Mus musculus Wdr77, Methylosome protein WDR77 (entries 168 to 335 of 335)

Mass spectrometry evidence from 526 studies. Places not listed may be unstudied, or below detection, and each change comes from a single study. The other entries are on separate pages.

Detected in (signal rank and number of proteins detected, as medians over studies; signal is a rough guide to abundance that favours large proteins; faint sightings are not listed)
* lymph node T cells; rank 2800 of 7000 (1 study)
* LM3 cells; rank 2600 of 5800 (1 study)
* lung fibroblasts; rank 2900 of 7100 (1 study)
* small intestine epithelium; rank 2200 of 4200 (2 studies, 2100 to 2400)
* CLU177 cells; rank 2200 of 4100 (1 study)
* bone marrow neutrophils; rank 2200 of 4100 (2 studies, 1900 to 2500)
* microglia; rank 2700 of 6100 (6 studies, 630 to 4300)
* cultured hippocampal neurons; rank 2300 of 4400 (1 study)
* intestine; rank 3100 of 7800 (2 studies, 2800 to 3300)
* NIH-3T3 cells; rank 2600 of 5700 (5 studies, 1700 to 3000)
* skin fibroblasts; rank 2600 of 5400 (1 study)
* RAW264.7 cells (Mus musculus with Streptococcus suis); rank 1900 of 2800 (1 study)
* kidney; rank 2700 of 5800 (16 studies, middle half 2000 to 3100)
* C2C12 myotubes; rank 2200 of 3700 (4 studies, 1400 to 2300)
* heart; rank 2500 of 4800 (13 studies, middle half 2300 to 3100)
* saliva; rank 1900 of 2700 (1 study)
* late 2-cell embryo; rank 2600 of 5200 (2 studies)
* B cells; rank 3000 of 6800 (2 studies)
* ileum; rank 2800 of 6100 (1 study)
* ML-1 cells; rank 3100 of 7000 (1 study)
* gastrocnemius muscle; rank 2500 of 4700 (2 studies, 2400 to 2600)
* pancreas; rank 3200 of 7400 (2 studies, 2900 to 3400)
* lung; rank 3000 of 6800 (10 studies, middle half 2600 to 3500)
* Th2 cells; rank 3100 of 7200 (2 studies, 2800 to 3400)
* bone marrow-derived macrophages; rank 2900 of 6300 (6 studies, 1800 to 4200)
* skeletal muscle; rank 2300 of 3800 (7 studies, 1700 to 3900)
* sciatic nerve; rank 3000 of 6400 (5 studies, 1600 to 3400)
* dorsal root ganglion; rank 3500 of 8800 (2 studies, 2900 to 4100)
* brown adipose tissue; rank 2900 of 6000 (5 studies, 2600 to 3300)
* colon; rank 2600 of 4800 (7 studies, 1900 to 3700)
* right ventricle; rank 2600 of 4900 (3 studies, 2500 to 3300)
* naive CD8+ T cells; rank 2600 of 4700 (2 studies, 2200 to 3000)
* LLC cells; rank 2800 of 5500 (1 study)
* corpus callosum; rank 2700 of 5100 (2 studies, 2600 to 2800)
* distal colon; rank 2900 of 6000 (1 study)
* proximal colon; rank 2900 of 5900 (1 study)
* calvarial osteoblasts; rank 2600 of 4800 (1 study)
* MH22a cells; rank 3100 of 6300 (1 study)
* full-grown oocytes; rank 2400 of 3800 (2 studies, 2200 to 2500)
* splenic red pulp macrophages; rank 3100 of 6400 (1 study)
* B16 cells; rank 2900 of 5600 (1 study)
* adipose tissue; rank 3100 of 6500 (1 study)
* MIN6 cells; rank 2900 of 5600 (2 studies, 2000 to 3900)
* B16-F10 cells; rank 3400 of 7400 (1 study)
* stomach; rank 3400 of 7700 (3 studies, 2400 to 3400)
* thalamus; rank 3700 of 8800 (1 study)
* epididymal white adipose tissue; rank 2700 of 4800 (5 studies, 1400 to 3200)
* mast cells; rank 3200 of 6600 (1 study)
* spinal cord; rank 2300 of 3500 (3 studies, 1500 to 4300)
* quadriceps muscle; rank 2700 of 4700 (2 studies, 2700 to 2800)
* primary hepatocytes; rank 2800 of 4900 (2 studies, 2600 to 3100)
* kidney glomerulus; rank 3800 of 8800 (1 study)
* glomeruli; rank 4000 of 9700 (1 study)
* soleus muscle; rank 2700 of 4600 (4 studies, 1800 to 3300)
* left atrium; rank 3000 of 5300 (2 studies, 2900 to 3000)
* preosteoclasts; rank 3000 of 5600 (1 study)
* right atrium; rank 3100 of 5500 (2 studies, 3000 to 3100)
* sublingual gland; rank 2700 of 3900 (1 study)
* left ventricle; rank 3000 of 4900 (4 studies, 2600 to 3300)
* heart left ventricle; rank 2800 of 4200 (1 study)
* submandibular gland; rank 2700 of 3900 (1 study)
* spinal cord stem cell cultures; rank 3000 of 4900 (1 study)
* prefrontal cortex; rank 3300 of 5600 (4 studies, 3000 to 3800)
* lung neutrophils; rank 2800 of 4200 (1 study)
* embryo head; rank 3800 of 7400 (1 study)
* liver; rank 3400 of 5700 (36 studies, middle half 2500 to 3700)
* intestinal epithelial cells; rank 3800 of 7300 (1 study)
* colon (Mus musculus with Citrobacter rodentium); rank 3100 of 4700 (1 study)
* colon epithelium (Mus musculus with Citrobacter rodentium); rank 3700 of 6300 (1 study)
* MII oocytes; rank 3400 of 5200 (2 studies, 3300 to 3400)
* liver-recruited macrophages; rank 3200 of 4600 (1 study)
* glomerulus; rank 4200 of 7200 (2 studies, 3300 to 5200)
* NSC-34 cells; rank 4100 of 6300 (1 study)
* colon epithelial cells; rank 4400 of 6800 (3 studies, 1400 to 5200)
* diaphragm; rank 4200 of 6100 (1 study)
* N9 microglia; rank 4400 of 6300 (1 study)
* kidney tubules; rank 4400 of 6600 (1 study)
* cortical astrocytes; rank 4500 of 6500 (1 study)

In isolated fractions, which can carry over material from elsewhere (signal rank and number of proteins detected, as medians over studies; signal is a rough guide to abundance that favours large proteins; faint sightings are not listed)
* mesothelial cells, cytosol; rank 250 of 4200 (1 study)
* neocortex, 80S ribosomes; rank 370 of 2200 (1 study)
* small intestinal epithelial cells, cytosol; rank 650 of 4900 (1 study)
* cortical neuron neurites, neurites; rank 660 of 4500 (1 study)
* cortical neuron soma, soma; rank 850 of 5800 (1 study)
* embryonic stem cells, cytosol; rank 640 of 3300 (1 study)
* embryonic stem cells, nucleus; rank 780 of 4200 (1 study)
* neocortex, polysomes; rank 540 of 2000 (1 study)
* frontal cortex, synaptosomes; rank 690 of 3000 (1 study)
* bone marrow, cytoplasm; rank 1200 of 7300 (1 study)
* stem cells, chromatin; rank 920 of 4300 (1 study)
* brain endothelial cells, extracellular vesicles; rank 1200 of 4900 (1 study)
* hippocampus, synaptosomes; rank 1300 of 5000 (1 study)
* C2C12 cells, cytoplasm; rank 1600 of 6900 (1 study)
* hippocampus, cytosol; rank 1900 of 7800 (1 study)
* cerebral cortex, cytosol; rank 2400 of 8200 (1 study)

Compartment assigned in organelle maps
* cytosol; RAW264.7 cells
* cytoplasm; liver

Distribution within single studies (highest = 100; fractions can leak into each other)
* thymus 100, spleen 23, lung 10
* blastocyst 100, morula 84, 8-cell embryo 62, 4-cell embryo 47, down to late 1-cell embryo 13
* BV-2 cells 100, cultured microglia 13, microglia 12
* small intestine 100, gonadal adipose tissue 82, brain 70, bone marrow 69, down to lung 30
* fractions of neural stem cells: cytosol 100, whole 46, nucleus 8
* fractions of 4T1 cells: 2800 g pellet 100, large extracellular vesicles 68, small extracellular vesicles 54, blebbisomes 35, down to motile vesicles 16

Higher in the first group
* primary B cells from mouse lymph nodes, activated in culture; LPS + IL-4 stimulation vs naive: 3.9-fold (n=3)
* primary B cells from mouse lymph nodes; activated vs naive: 3.1-fold (n=3)
* CD19+ B cells sorted from lymph nodes of adult C57BL/6 mice; LPS and IL-4 (24 h) vs naive: 2.8-fold (n=3)
* B cells purified from lymph nodes of adult C57BL/6 mice; anti-CD40 (40 h) vs naive: 2.3-fold (n=3)
* B cells purified from lymph nodes of adult C57BL/6 mice; anti-CD40 + IL-4 (40 h) vs naive: 2.1-fold (n=3)
* B cells purified from lymph nodes of adult C57BL/6 mice; anti-IgM (40 h) vs naive: 4-fold (n=3)
* B cells purified from lymph nodes of adult C57BL/6 mice; anti-IgM + anti-CD40 (40 h) vs naive: 4.4-fold (n=3); this study has 2 more such comparisons
* blastocysts from C57BL/6J female x PWK/PhJ male mice, cultured in vitro from 8-cell embryos vs full-grown oocytes of C57BL/6J female mice; blastocyst vs full-grown oocyte: 5.9-fold (n=2)
* CD8+ T cells from wild-type mice; CD3/CD28 stimulation for 48 h vs not stimulated, Foxk1 knockout: 1.8-fold (n=4)
* mouse embryonic fibroblasts and early iPSC colonies during reprogramming with Yamanaka factors; day 3 vs day 0 of reprogramming, wild-type: 1.5-fold (n=3)
* mouse embryonic fibroblasts and early iPSC colonies during reprogramming with Yamanaka factors; day 3 vs day 0 of reprogramming, CYLD-deficient: 1.7-fold (n=3)
* mouse embryonic stem cell-derived gastruloids; 48 h vs 0 h: 1.6-fold (n=3)
* mouse embryonic stem cell-derived gastruloids; 72 h vs 0 h: 1.5-fold (n=3)
* heart tissue of mice; heterozygous Chchd10 mutant knock-in vs wild type: 1.4-fold (n=4)
* hearts of adult C57BL/6J mice; Alpk3 W1538X mutant (control AAV9) vs wild type: 1.6-fold (n=5)
* inguinal white adipose tissue of adult male C57BL/6J mice; high-fat diet-induced obesity vs chow-fed control: 2.8-fold (n=5)
* mouse oocytes and preimplantation embryos; late 2-cell embryo vs late 1-cell embryo: 2.2-fold (n=3)
* livers of 5-week-old HyD-LIR flox/flox mice; hepatocyte-specific HyD-LIR-Venus expression (Alb-Cre) vs HyD-LIR flox/flox control without Cre: 1.4-fold
* liver of mice; liver-specific Lonp1 knockout vs wild type: 2.1-fold (n=3)
* cytoplasmic fraction of livers from 3-month-old C57BL/6 mice; hepatocyte-specific Atg7 knockout vs control: 2.4-fold
* cytoplasmic fraction of livers from 3-month-old C57BL/6 mice; hepatocyte Atg7 knockout with p62 S351A vs control: 2.1-fold
* cultured primary mouse mast cells; IL-4 and IL-33 vs untreated: 1.6-fold (n=4)
* cultured primary mouse mast cells; IgE, IL-4 and IL-33 vs untreated: 1.9-fold (n=4)
* allograft tumors of mouse melanoma cells grown in C57BL/6 mice; Ndufs4 knockout vs non-targeting control: 1.4-fold (n=4)
* oocyte-like cells (mini-oocytes) induced in culture from mouse embryonic stem cells vs fully grown oocytes collected from ovaries of mice; 4F mini-oocytes (day 21) vs in vivo fully grown oocytes: 5.2-fold (n=3)
* oocyte-like cells (mini-oocytes) induced in culture from mouse embryonic stem cells vs fully grown oocytes collected from ovaries of mice; 8F mini-oocytes (day 21) vs in vivo fully grown oocytes: 3.7-fold (n=3)
* naive CD4+ T cells purified from spleens of mice; 24 h activation with anti-CD3/CD28 vs resting, young mice: 2.3-fold (n=3)
* flow-sorted splenic CD4+ T cells from Plasmodium chabaudi-infected mice at day 6 of infection; activated (CD11a-positive) vs control (CD11a-negative) CD4+ T cells, in P2rx7 knockout mice: quantified only in P2rx7-/- activated (n=3)

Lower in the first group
* splenic follicular B cells from mice, sorted and activated in culture with anti-IgM and IL-4 for 24 h; Myc knockout vs control: 2.4-fold (n=3)
* brain of C57BL/6J mice; 4 weeks vs 1 week of age: 1.7-fold (n=9)
* EpCAM+ colonic epithelial cells sorted from distal colon of C57BL/6 mice; C. rodentium-attached vs non-attached cells, wild-type infection at 6 dpi: 1.5-fold (n=3)
* EpCAM+ colonic epithelial cells sorted from distal colon of C57BL/6 mice; C. rodentium-attached vs non-attached cells, CRM12 infection at 6 dpi: 1.5-fold (n=3)
* mouse embryonic fibroblasts and early iPSC colonies during reprogramming with Yamanaka factors; CYLD-deficient vs wild-type, day 3 of reprogramming: 1.6-fold (n=3)
* mouse embryonic fibroblasts and early iPSC colonies during reprogramming with Yamanaka factors; CYLD-deficient vs wild-type, day 4 of reprogramming: 1.6-fold (n=3)
* neutrophils differentiated from mouse Hoxb8 cells for 4 days vs mouse Hoxb8 cell-derived progenitors, before differentiation; day 4 neutrophils vs day 0 progenitors, control cells: 2.2-fold (n=3)
* immortalized bone-marrow-derived macrophages from mice; Pam3CSK4 priming then transfected Kdo2-lipid A vs untreated: 1.5-fold (n=3)
* oocytes isolated from mouse ovaries; postnatal day 5 vs day 2: 1.8-fold (n=6)
* oocytes isolated from mouse ovaries; postnatal day 10 vs day 5: 1.8-fold (n=6)
* oocytes isolated from mouse ovaries; postnatal day 15 vs day 10: 2.1-fold (n=6)
* sorted male germ cells from mouse testis; zygotene vs leptotene spermatocytes: 1.6-fold (n=3)
* testis of 11-month-old male mice; human aromatase overexpression (AROM+) vs wild type: 1.5-fold (n=3)

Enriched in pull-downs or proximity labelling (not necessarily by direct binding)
* affinity pull-downs from cultured mouse cells; FUS pull-down vs control pull-down: 6-fold (n=4)
* anti-FLAG pull-downs from nuclear extracts of mouse E14 embryonic stem cells; Mta3-FLAG pull-down vs untagged control pull-down: quantified only in Mta3 bait (n=3, technical repeats)
* anti-FLAG immunoprecipitates from mouse embryonic stem cells; tagged Ago2 pull-down vs untagged control: 6.5-fold (n=3)
* streptavidin pull-downs from nuclear extracts of mouse embryonic stem cells; biotin-MBD2a pull-down vs control pull-down: quantified only in MBD2a bait (n=3)
* nucleic acid affinity pull-downs from lysates of mouse RAW 264.7 macrophages; 5' cap ssRNA vs 5' hydroxyl ssRNA: quantified only in ssRNA-CAP (n=4)
* nucleic acid affinity pull-downs from lysates of mouse RAW 264.7 macrophages; 5' cap0 ssRNA vs 5' hydroxyl ssRNA: quantified only in ssRNA-CAP0 (n=4)
* nucleic acid affinity pull-downs from lysates of mouse RAW 264.7 macrophages; 5' cap1 ssRNA vs 5' hydroxyl ssRNA: quantified only in ssRNA-CAP1 (n=4)
* Cplx4 peptide affinity purifications from detergent extracts of adult mouse retina; wild-type Cplx4 peptide pull-down vs SNARE-binding-deficient mutant Cplx4 peptide pull-down: 2.3-fold (n=6, technical repeats)

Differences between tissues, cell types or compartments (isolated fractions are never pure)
* extracellular vesicles from mouse 4T1 breast cancer cells; MoVes vs small EVs: 3-fold lower (n=3)
* extracellular vesicles from mouse 4T1 breast cancer cells; MoVes vs large EVs: 5-fold lower (n=3)
* Mus musculus; brain capillary fraction vs whole brain lysate: 2.5-fold lower (n=4)
* Mus musculus; isolated brain endothelial cells vs full brain tissue: 4.5-fold lower (n=4)
* Mus musculus nuclear extract; kidney vs liver, ZT4: 1.9-fold higher (n=3)
* Mus musculus nuclear extract; lung vs liver, ZT7: 1.9-fold higher (n=3)
* mouse neural stem cells; nucleus vs whole cell input: 5.4-fold lower (n=4)
* mouse neural stem cells; nucleus vs cytosol: 12-fold lower (n=4)
* Mus musculus; outer nuclear layer vs photoreceptor segments, in control mice: 1.5-fold lower (n=6)
* Mus musculus T-cell blasts; exosomes vs parental cell lysate: 5-fold lower (n=3)
* Mus musculus T-cell blasts; TIS vs parental cell lysate: 5.8-fold lower (n=3)
* Mus musculus T-cell blasts; exosomes vs parental cell lysate: 1.6-fold higher (n=3)
* Mus musculus; thymus vs spleen: 3.3-fold higher (n=3)

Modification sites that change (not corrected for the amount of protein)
* T5 phosphorylation (Q99J09): mouse Ba/F3 pro-B cells expressing JAK2; JAK2 V617F vs wild-type JAK2, both untreated: 1.5-fold lower (n=4)
* T5 phosphorylation (Q99J09): mouse Ba/F3 pro-B cells expressing JAK2 V617F; Ybx1 shRNA knockdown vs non-targeting shRNA: 2.3-fold lower (n=4)
* T5 phosphorylation (Q99J09): liver of mice; long-acting glucagon analogue vs vehicle, chow diet: 1.7-fold lower (n=4)
* T5 phosphorylation (Q99J09): quiescent primary lung fibroblasts from mice, grown to confluence in culture; 450 mOsm/l medium vs 350 mOsm/l control, both at 37 °C: 1.4-fold lower (n=2)